Lipids detected by positive-mode LC-MS in the canine osteosarcoma cell line Gracie

Gracie is a canine osteosarcoma cell line from a veterinary tumour cell line panel. The cells were grown untreated in serum-containing medium, extracted with methyl-tert-butyl ether and analysed by untargeted LC-MS in positive ion mode. The work aimed to map lipid composition across canine cancer lines as a resource for predicting ferroptosis sensitivity.

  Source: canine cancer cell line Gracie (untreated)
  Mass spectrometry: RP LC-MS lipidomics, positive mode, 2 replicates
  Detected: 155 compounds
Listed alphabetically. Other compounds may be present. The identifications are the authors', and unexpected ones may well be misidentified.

  CE 16:0
  CE 16:1
  CE 17:1
  CE 18:1
  CE 18:2
  CE 18:3
  CE 20:2
  CE 20:3
  CE 20:4
  CE 20:5
  CE 22:5
  CE 22:6
  Cer 18:0;O/24:0
  Cer 18:0;O2/16:0
  Cer 18:0;O2/22:0
  Cer 18:0;O2/24:0
  Cer 18:0;O2/24:1
  Cer 18:1;O/20:0
  Cer 18:1;O/22:0
  Cer 18:1;O/24:0
  Cer 18:1;O/24:1
  Cer 18:1;O2/14:0
  Cer 18:1;O2/16:0
  Cer 18:1;O2/18:0
  Cer 18:1;O2/20:0
  Cer 18:1;O2/22:0
  Cer 18:1;O2/24:0
  Cer 18:1;O2/24:1
  Cer 18:1;O2/26:0
  Cer 18:1;O2/26:1
  Cer 18:2;O2/16:0
  Cer 18:2;O2/22:0
  Cer 18:2;O2/24:0
  Coenzyme Q10
  DG 14:0_16:0
  DG 14:0_16:1
  DG 15:0_15:0
  DG 16:0_16:0
  DG 16:0_16:1
  DG 16:0_17:1
  DG 16:0_18:0
  DG 16:0_18:1
  DG 16:0_20:3
  DG 16:0_20:4
  DG 16:0_22:0
  DG 16:0_22:1
  DG 16:0_24:0
  DG 16:0_24:1
  DG 16:1_18:1
  DG 17:2_18:0
  DG 18:0_18:0
  DG 18:0_18:1
  DG 18:0_20:2
  DG 18:0_20:4
  DG 18:0_22:3 (tentative)
  DG 18:0_22:4
  DG 18:0_22:5
  DG 18:1_18:1
  DG 18:1_18:2
  DG 18:1_19:1
  DG 18:1_20:2
  DG 18:1_20:4
  DG 18:1_22:1
  DG 18:1_22:2
  DG 18:1_22:3 (tentative)
  DG 18:1_22:4
  DG 18:1_22:5
  DG 18:1_22:6
  DG 18:1_24:0
  DG 18:1_24:1
  DG 18:1_24:4
  Hex2Cer 18:1;O2/16:0
  Hex2Cer 18:1;O2/22:0
  Hex2Cer 18:1;O2/24:0
  Hex2Cer 18:1;O2/24:1
  HexCer 18:1;O2/16:0
  HexCer 18:1;O2/22:0
  HexCer 18:1;O2/24:0
  HexCer 18:1;O2/26:0
  HexCer 18:1;O2/26:1
  HexCer 18:2;O2/16:0
  SM 32:0;O2
  SM 32:1;O2
  SM 33:1;O2
  SM 34:0;O2
  SM 34:1;O2
  SM 34:2;O2
  SM 35:1;O2
  SM 36:0;O2
  SM 36:1;O2
  SM 36:2;O2
  SM 38:0;O2
  SM 38:1;O2
  SM 38:2;O2
  SM 40:0;O2
  SM 40:1;O2
  SM 41:1;O2
  SM 42:1;O2
  SM 42:2;O2
  SM 42:3;O2
  SM 44:1;O2
  SM 44:2;O2
  ST 27:1;O
  ST 27:2;O
  TG 12:0_12:0_16:0
  TG 12:0_14:0_16:0
  TG 13:0_14:0_16:0
  TG 14:0_14:0_16:0
  TG 14:0_14:0_16:1
  TG 14:0_15:0_16:0
  TG 14:0_15:0_18:1
  TG 14:0_15:0_18:4
  TG 14:0_16:0_16:0
  TG 14:0_16:0_16:1
  TG 14:0_16:0_18:1
  TG 14:0_16:1_17:1
  TG 15:0_16:0_16:0
  TG 15:0_16:0_18:1
  TG 15:0_16:1_18:1
  TG 16:0_16:0_16:0
  TG 16:0_16:0_18:0
  TG 16:0_16:0_18:1
  TG 16:0_16:0_24:0
  TG 16:0_16:1_18:1
  TG 16:0_17:0_18:0
  TG 16:0_17:1_18:1
  TG 16:0_18:0_18:0
  TG 16:0_18:0_18:1
  TG 16:0_18:0_20:0
  TG 16:0_18:1_18:1
  TG 16:0_18:1_22:0
  TG 16:0_18:1_22:1
  TG 16:0_18:1_24:0
  TG 16:0_18:1_24:1
  TG 16:1_18:1_20:3
  TG 16:1_18:1_24:1
  TG 17:0_18:1_18:1
  TG 18:0_18:0_18:1
  TG 18:0_18:1_18:1
  TG 18:0_18:1_20:3
  TG 18:0_18:1_24:0
  TG 18:1_18:1_18:1
  TG 18:1_18:1_18:2
  TG 18:1_18:1_20:1
  TG 18:1_18:1_22:2
  TG 18:1_18:1_24:0
  TG 18:1_18:1_24:1
  TG 18:1_18:2_24:1
  TG 18:1_20:1_22:3
  TG 18:1_20:1_24:0
  TG 18:1_20:1_24:1
  TG 18:1_22:0_22:0
  TG 18:1_22:1_24:0
  TG 18:1_22:2_24:0
  TG 18:1_24:0_24:1

Besides cholesteryl esters, ceramides, glycosylceramides and sphingomyelins, this line shows a number of triacylglycerols carrying very long chains (22:0, 24:0, 24:1). Polyunsaturated chains appear mainly in cholesteryl esters and diacylglycerols. Glycerophospholipids are outside this positive-mode list.